## FLII (FLII actin remodeling protein) in Macaca fascicularis [A0A2K5VCR6]

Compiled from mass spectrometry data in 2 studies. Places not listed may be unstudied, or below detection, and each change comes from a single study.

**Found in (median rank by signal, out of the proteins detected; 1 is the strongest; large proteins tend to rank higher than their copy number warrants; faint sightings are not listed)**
* cerebral cortex | rank 790 of 5300 (1 study)
* spinal cord | rank 880 of 5200 (1 study)
* liver | rank 2000 of 4300 (1 study)